# Homo sapiens Q8WVX7, Ribosomal protein S19

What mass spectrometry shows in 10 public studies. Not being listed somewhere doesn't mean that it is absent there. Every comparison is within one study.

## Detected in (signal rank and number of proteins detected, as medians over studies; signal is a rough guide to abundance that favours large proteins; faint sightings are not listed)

T2 cells [rank 150 of 4700 (1 study)]
coronary artery smooth muscle cells [rank 220 of 3600 (2 studies, 220 to 230)]
craniopharyngioma [rank 370 of 5300 (1 study)]
hTERT-BJ-5ta fibroblasts [rank 280 of 2300 (1 study)]
liver microtissues [rank 500 of 1300 (1 study)]
mitral valve [rank 540 of 780 (1 study)]

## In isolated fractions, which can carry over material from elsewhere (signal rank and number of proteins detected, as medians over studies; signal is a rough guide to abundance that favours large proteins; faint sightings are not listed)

RPE-1 cells, cell-derived extracellular matrix [rank 170 of 1200 (1 study)]
monocyte-derived macrophages, cell surface [rank 270 of 890 (1 study)]

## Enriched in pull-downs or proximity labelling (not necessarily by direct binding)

anti-FLAG (FLAG-TCF7L1) pull-down vs IgG control, in chromatin immunoprecipitates from doxycycline-induced human H9-TCF7L1 embryonic stem cells: quantified only in FLAG-TCF7L1 (n=3)